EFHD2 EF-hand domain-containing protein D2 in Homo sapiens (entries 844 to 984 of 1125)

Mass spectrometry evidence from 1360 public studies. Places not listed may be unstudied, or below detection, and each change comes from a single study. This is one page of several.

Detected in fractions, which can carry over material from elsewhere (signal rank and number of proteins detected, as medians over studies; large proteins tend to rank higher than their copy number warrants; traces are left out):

seminal plasma, extracellular vesicles [rank 610 of 2200 (1 study)]
MDA-MB-231 cells, culture medium [rank 620 of 2300 (2 studies, 520 to 720)]
iPSC-derived motor neurons, synaptosomes [rank 750 of 3300 (1 study)]
HEK293 cells, culture medium [rank 650 of 2500 (1 study)]
bronchial epithelial cells, mucus [rank 840 of 4000 (1 study)]
foreskin fibroblasts, nucleus [rank 920 of 4500 (1 study)]
glioblastoma cells, culture medium [rank 670 of 2400 (1 study)]
naive pluripotent stem cells, chromatin [rank 1000 of 5600 (1 study)]
brain microvascular endothelial cells, extracellular vesicles [rank 750 of 2900 (1 study)]
HEK293 cells, mitochondria [rank 760 of 2900 (1 study)]
HEK293T cells, REEP5-positive ER membrane vesicles [rank 850 of 3700 (1 study)]
engineered vascular tissue, soluble extract [rank 1300 of 8100 (1 study)]
RPMI 8226 cells, cell surface [rank 880 of 3400 (1 study)]
iPSC-derived cardiac fibroblast matrix, decellularized extracellular matrix [rank 1200 of 5700 (1 study)]
PC-3 cells, extracellular vesicles [rank 960 of 3600 (1 study)]
K562 cells, lysosomal insoluble fraction [rank 960 of 3600 (1 study)]
16HBE14o- cells, microvesicles [rank 1000 of 3800 (1 study)]
Jurkat cells, extracellular vesicles [rank 1100 of 4600 (1 study)]
K562 cells, NP-40-soluble fraction [rank 1200 of 5400 (1 study)]
16HBE14o- cells, microvesicles (Homo sapiens with Mycobacteroides abscessus) [rank 1100 of 4500 (1 study)]
foreskin fibroblasts, cytoplasm [rank 1300 of 5900 (1 study)]
A549 cells, late endosomes (Homo sapiens with Influenza A virus) [rank 1500 of 7200 (1 study)]
HEK293 cells, soluble fraction [rank 1200 of 4200 (1 study)]
glioblastoma cells, mitochondria-associated membranes [rank 2000 of 7500 (1 study)]

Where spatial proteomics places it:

cytosol (UniProt gives membrane raft) [HFFF2 cells, SGBS adipocytes, THP-1 cells, iNeurons, HaCaT cells, A549 cells]
cytoplasm (UniProt gives membrane raft) [MRC-5 cells, fibroblasts, liver]

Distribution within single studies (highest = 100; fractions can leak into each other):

kidney cancer cell lines 100, thyroid cancer cells 93, haematopoietic and lymphoid cancer cell lines 81, pleura cancer cell lines 78, down to prostate cancer cell lines 24
HCC70 cells 100, HCC1937 cells 88, HCC1569 cells 70, BT-549 cells 65, down to LCC2 cells 37
SUM149PT cells 100, BT-20 cells 52, MDA-MB-157 cells 49, CAL-51 cells 44, down to T47D cells 26
HCC1937 cells 100, MDA-MB-231 cells 72, BT-549 cells 52, MDA-MB-468 cells 42, down to HCC1599 cells 25
Kupffer cells 100, liver sinusoidal endothelial cells 20, hepatocytes 11, hepatic stellate cells 10
foreskin fibroblasts 100, embryoid bodies 41, induced pluripotent stem cells 32
RKO cells 100, HT-29 cells 74, induced pluripotent stem cells 22
foreskin fibroblasts 100, embryoid bodies 90, embryonic stem cells 54
BEL-1 cells cell surface 100, KOPN-8 cells cell surface 63, BV-173 cells cell surface 33, TOM-1 cells cell surface 27, down to SUP-B15 cells cell surface 10
PL-21 cells 100, SKM-1 cells 97, U-937 cells 87, OCI-AML3 cells 78, down to Kasumi-1 cells 10
G-361 cells 100, RPMI-7951 cells 68, SK-MEL-1 cells 68, A375 cells 63, down to SK-MEL-3 cells 45
CCRF-SB cells 100, KARPAS-45 cells 99, TALL-104 cells 97, NALL-1 cells 94, down to PEER cells 42
SU.86.86 cells 100, KYSE-270 cells 30, TT cells 20, COR-L24 cells 16
HUVEC 100, iPSC-derived endothelial cells 39, induced pluripotent stem cells 38
fractions of trophectoderm stem cells: extracellular vesicles 100, whole 81, nanovesicles 28
CAL-33 cells 100, Jurkat cells 49, SK-N-AS cells 41, HEK293T cells 25
vertebra 100, skull 51, pelvis 47
stromal vascular fraction 100, white adipose tissue 53, adipocytes 16
U2OS cells 100, HCT116 cells 82, RPE1 cells 72, HEK293T cells 39
SNU-387 cells 100, HuH-6 cells 79, HLF cells 49, PH5CH hepatocytes 40, down to Huh7 cells 15
A431 cells 100, Jurkat cells 40, LPS141 cells 38, BLM cells 33, down to SK-MEL-2 cells 16
HPAC cells 100, AsPC-1 cells 76, SW1990 cells 67, Panc 10.05 cells 54, down to MIA PaCa-2 cells 28
GAMG cells 100, RKO cells 55, U2OS cells 54, A549 cells 44, down to LNCaP cells 12
SNU-387 cells 100, Huh-6 cells 80, PH5CH-LTm cells 57, HLF cells 49, down to Huh7 cells 15
NCI-H1975 cells culture medium 100, NCI-H23 cells culture medium 78, NCI-H1437 cells culture medium 36
PANC-1 cells 100, PANC-1 and stellate cell co-culture 89
JHOC-5 cells 100, ES-2 cells 70, KURAMOCHI cells 44, SK-OV-3 cells 36, down to A2780 cells 15
fractions of neural stem cells: nucleus 100, whole 28, cytosol 23
MDA-MB-231 cells 100, MCF10A cells 56, BT-549 cells 42
fractions of HEK293T cells: microsomes 100, REEP5-positive ER membrane vesicles 67, whole 27

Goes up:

doxycycline-induced EWSR1-FLI1 knockdown vs untreated — human A673 Ewing sarcoma cells with doxycycline-inducible EWSR1-FLI1 shRNA — 2.1× (n=3)
adrenocortical tumour vs normal adrenal tissue — adrenal gland tissue from children — 1.9× (n=32)
SARS-CoV-2 infection vs mock — primary human brain astrocytes cultured from healthy cortical tissue — 1.4× (n=3)
24 h after induction vs uninduced, both DMSO vehicle — chromatin fraction of human BLaER1 cells — 3.1× (n=3)
7 days storage vs immediate processing, citrate tube — large extracellular vesicles isolated from blood plasma of healthy adults — 25× (n=3)
triple-negative breast tumor vs matched adjacent non-tumor tissue — surgically resected breast tissue from patients with triple-negative breast cancer — 1.5× (n=9)
SARS-CoV-2 infection (24 h) vs mock — human Calu-3 cells — 1.9× (n=3)
subarachnoid hemorrhage vs control — cerebrospinal fluid from human patients — 2× (n=4)
30 days of differentiation vs undifferentiated stem cells — human neocortex-derived neuroepithelial stem cell cultures — 1.6× (n=3)
90 days of differentiation vs undifferentiated stem cells — human neocortex-derived neuroepithelial stem cell cultures — 2.1× (n=3)
120 days of differentiation vs undifferentiated stem cells — human neocortex-derived neuroepithelial stem cell cultures — 2.2× (n=2)
embryoid body differentiation vs undifferentiated stem cells — embryoid bodies differentiated from human H9 embryonic stem cells vs human H9 embryonic stem cells — 1.6× (n=3)
embryoid body differentiation vs undifferentiated stem cells — embryoid bodies differentiated from human HS980 embryonic stem cells vs human HS980 embryonic stem cells — 1.5× (n=3)
active eosinophilic esophagitis vs controls without active disease — esophageal biopsies from people — 1.7× (n=15)
Barrett's esophagus vs normal esophagus — esophageal biopsies from humans — 3.1× (n=5)
eosinophilic esophagitis vs healthy control — esophageal epithelial biopsies from adults — 2.6× (n=10)
NAA30 knockout vs wild type — human HAP1 cells — 7.1× (n=4)
NAA35 knockout vs wild type — human HAP1 cells — 6.7× (n=4)
chloroquine vs untreated, both DDI2 knockout — human Hap1 cells — 1.3× (n=2)
AAV5 triple transfection (72 h) vs mock transfection — human FreeStyle 293-F (HEK293) suspension cells — 1.6× (n=3)
GTPBP8 knockout vs wild type — mitochondria isolated from human HEK293 cells — 2.9× (n=3)
HNF4A DNA-binding domain deletion vs wild type, at day 9 — hepatic progenitor cells (day 9 of differentiation) derived from human embryonic stem cells — 2.1× (n=4)
ATRA (10 µM, 72 h) vs no ATRA, wild type — human HL-60 cells — 1.8× (n=2)
PSTK knockout vs wild type, both treated with BSO — human HT-1080 cells — 1.6× (n=5)
25 µM mitragynine (24 h) vs DMSO vehicle — human HT-29 colorectal adenocarcinoma cells — 1.7× (n=5)
differentiation time point 10 vs time point 1 — human iPSC-derived NGN2-induced glutamatergic neurons — 2.2× (n=2)
day 1 vs day 0 of neuronal differentiation — H9 human embryonic stem cells differentiating into induced neurons by NGN2 induction — 2.1× (n=2)
day 2 vs day 0 of neuronal differentiation — H9 human embryonic stem cells differentiating into induced neurons by NGN2 induction — 3× (n=2)
day 4 vs day 0 of neuronal differentiation — H9 human embryonic stem cells differentiating into induced neurons by NGN2 induction — 2.4× (n=2)
day 6 vs day 0 of neuronal differentiation — H9 human embryonic stem cells differentiating into induced neurons by NGN2 induction — 2.3× (n=2); this study has 3 more such comparisons
aneurysm tissue without thrombus vs control aorta — infrarenal abdominal aorta tissue from human adults — 1.6× (n=5)
10 nM obatoclax (24 h) vs DMSO, in P525L mutant FUS-eGFP neurons — iPSC-derived neurons expressing FUS-eGFP — 2×
day 4 of differentiation vs day 0 iPSCs — human Ff-I01 iPSCs differentiated into hepatocyte-like cells in 2D culture — 2.2× (n=2)
chronic BRAF-inhibitor resistant vs parental, both DMSO-treated — human K029A melanoma cells — 2× (n=3)
PMA vs untreated, in SNORD127-inactivated cells — human K562 cells with SNORD127 gene inactivated — 2.5× (n=3)
PMA vs untreated, in SNORD98-inactivated cells — human K562 cells with SNORD98 gene inactivated — 1.9× (n=4)
PMA vs untreated, in SNORD91A-inactivated cells — human K562 cells with SNORD91A gene inactivated — 1.6× (n=4)
PUM2 siRNA vs non-targeting siRNA — human KGN granulosa tumor cells — 1.7× (n=3)
chromophobe renal cell carcinoma tumour vs adjacent healthy kidney tissue — adjacent non-tumour kidney tissue from patients with chromophobe renal cell carcinoma — 2.9× (n=10)
differentiation day 2 (48 h) vs proliferating myoblasts (day -1) — immortalized human KM155C25 skeletal muscle satellite cells — 1.4× (n=3)
differentiation day 3 (72 h) vs proliferating myoblasts (day -1) — immortalized human KM155C25 skeletal muscle satellite cells — 1.8× (n=3)
differentiation day 4 (96 h) vs proliferating myoblasts (day -1) — immortalized human KM155C25 skeletal muscle satellite cells — 1.8× (n=3)
aortic valve stenosis vs mitral valve regurgitation — left ventricular myocardial tissue of human adults — 1.7× (n=17)
lymphocyte-rich hepatocellular carcinoma vs adjacent normal tissue — formalin-fixed paraffin-embedded liver tissue from patients with hepatocellular carcinoma — 1.7× (n=13)
CL1-5 cell line vs CL1-0 cell line — membrane proteins from human lung adenocarcinoma cell lines — quantified only in CL1-5 (n=3)
FGF2 (24 h) vs control — human MCF-7 breast cancer cells — 1.7× (n=3)
FGF4 (24 h) vs control — human MCF-7 breast cancer cells — 1.7× (n=3)
MDA-MB-231 triple-negative breast cancer cells vs non-tumorigenic MCF-10A cells — human MDA-MB-231 breast cancer cells vs human MCF-10A breast epithelial cells — 1.8× (n=9)
radioresistant vs parental (radiosensitive) — human MDA-MB-231 triple-negative breast cancer cells — 2.3× (n=3)
formalin-fixed paraffin-embedded vs fresh frozen preservation — WHO grade I meningioma tumour tissue from patients — 1.5× (n=8)
doxycycline-induced EWSR1-FLI1 knockdown vs untreated — human MHH-ES-1 Ewing sarcoma cells with doxycycline-inducible EWSR1-FLI1 shRNA — 1.7× (n=3)
differentiation medium vs proliferation medium — immortalized human skeletal muscle cells (7304.1 line) in differentiation medium vs immortalized human skeletal muscle cells (7304.1 line) in proliferation medium — 1.7× (n=3)
PC3 prostate cancer cells vs benign RWPE-1 cells, both in MEM — human PC3 prostate cancer cells vs human RWPE-1 benign prostate epithelial cells — 1.6× (n=3)
signet ring carcinoma cells vs non-cancerous epithelial cells — laser-microdissected cells from formalin-fixed prostate tissue of a patient with signet ring cell carcinoma — 2× (n=3)
STAU1 knockdown vs control — human RD embryonal rhabdomyosarcoma cells — 2.1× (n=3)
doxycycline-induced EWSR1-FLI1 knockdown vs untreated — human RD-ES Ewing sarcoma cells with doxycycline-inducible EWSR1-FLI1 shRNA — 1.6× (n=3)
day 18 vs day 0 of neuronal induction, 2D culture — human ReNcell neural stem cells differentiated into neurons — 1.9× (n=2)
12 h after enzymatic dissociation vs undissociated monolayer — human induced pluripotent stem cell-derived retinal pigment epithelium monolayers — 1.6× (n=3)
48 h after enzymatic dissociation vs undissociated monolayer — human induced pluripotent stem cell-derived retinal pigment epithelium monolayers — 1.6× (n=3)
10 µM TBBPA vs DMSO (8 days) — in vitro differentiated human SGBS adipocytes — 1.7× (n=4)
10 µM TCBPA vs DMSO (8 days) — in vitro differentiated human SGBS adipocytes — 1.5× (n=4)
differentiation for 10 days vs undifferentiated, wild type — human SH-SY5Y neuroblastoma cells — 5.9× (n=3)
3D culture vs 2D culture — human SK-HEP-1 hepatocellular carcinoma cells — 1.7× (n=4)
skin incision vs contralateral non-incised skin — skin biopsies of human volunteers — 1.5× (n=21)
2 days after wounding vs 1 day after wounding — full-thickness skin biopsies from leg wounds of healthy older adults — 1.4× (n=14)
7 days after wounding vs 1 day after wounding — full-thickness skin biopsies from leg wounds of healthy older adults — 1.4× (n=14)
primary ciliary dyskinesia vs cystic fibrosis before therapy — sputum of adults and adolescents — 1.8× (n=29)
postoperative leakage vs no leakage, day 3 after surgery — postoperative abdominal drain fluid from patients after pancreatic surgery — 1.8× (n=14)
hypoxia vs normoxia, both at pH 6.4 — human SW1222 colorectal cancer cells — 1.7× (n=3)
early-onset Alzheimer's disease vs age-matched cognitively unimpaired younger controls — post-mortem middle temporal lobe grey matter from human donors — 1.9× (n=11)
LPS (100 ng/ml, 24 h) vs untreated — human THP-1 monocytic cells — 1.6× (n=3)
BAP1 overexpression vs control — trophoblast organoids derived from human trophoblast stem cells — 1.5× (n=3)
TA shRNA knockdown vs no knockdown, both with doxycycline for 9 days — human WaGa Merkel cell carcinoma cells — 1.7× (n=3)

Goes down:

22Rv1 prostate cancer cells vs benign RWPE-1 cells, both in MEM — human 22Rv1 prostate cancer cells vs human RWPE-1 benign prostate epithelial cells — 2.1× (n=3)
actinomycin D + nutlin-3a vs untreated — human A549 lung carcinoma cells (lysate) — 2.7× (n=3)
osteogenic induction for 14 days vs growth medium (day 0), mock control cells — human ASC/TERT1 adipose-derived mesenchymal stem cells carrying an empty vector — 2.2× (n=3)
osteogenic induction for 14 days vs growth medium (day 0), control shRNA cells — human ASC/TERT1 adipose-derived mesenchymal stem cells carrying a control shRNA vector — 2× (n=3)
EBV infection (2 days) vs uninfected — primary B cells isolated from human peripheral blood and cultured — 1.4× (n=3)
EBV infection (28 days) vs uninfected — primary B cells isolated from human peripheral blood and cultured — 1.5× (n=3)
adipogenic differentiation (14 days) vs undifferentiated — human bone marrow-derived mesenchymal stromal cells expanded in culture — 3.7× (n=5)
Plasmax vs EMEM culture medium — human CRL-1620 brain cancer cells — quantified only in EMEM (n=3)
leader vs follower subpopulation — conditioned medium of human H1299 leader subpopulation cells vs conditioned medium of human H1299 follower subpopulation cells — 2.4× (n=4)
rosiglitazone vs solvent control — adipocytes differentiated in culture from stromal vascular fraction cells of human subcutaneous adipose tissue — 1.9× (n=7)
doxycycline-induced EWSR1-ERG knockdown vs untreated — human EW-3 Ewing sarcoma cells with doxycycline-inducible EWSR1-ERG shRNA — 1.7× (n=3)
CSC-enriched spheroids in serum-free 3D culture vs adherent parental cells in serum-containing medium — human HCT116 colorectal cancer cells — 2.7× (n=3)